## CSRP2 (Cysteine and glycine-rich protein 2) in Gallus gallus

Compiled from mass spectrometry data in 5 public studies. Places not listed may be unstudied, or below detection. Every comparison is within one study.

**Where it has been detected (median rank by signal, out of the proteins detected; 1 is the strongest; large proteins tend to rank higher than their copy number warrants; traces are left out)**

- embryonic fibroblasts; rank 290 of 2300 (1 study)
- bursa of Fabricius (Gallus gallus with Reticuloendotheliosis virus); rank 730 of 5600 (1 study)
- chondrogenic micromass culture; rank 1500 of 5900 (1 study)
- DF-1 cells (Gallus gallus with Infectious bursal disease virus); rank 1400 of 2900 (1 study)
- brain; rank 2200 of 6300 (1 study)
- DF-1 cells; rank 1600 of 2800 (1 study)

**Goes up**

- chondrogenic micromass cultures from chicken embryonic limb bud chondroprogenitor cells | day 15 vs day 1 of chondrogenic culture | 3.6-fold (n=3)
- chondrogenic micromass cultures from chicken embryonic limb bud chondroprogenitor cells | day 6 vs day 1 of chondrogenic culture | 3.5-fold (n=3)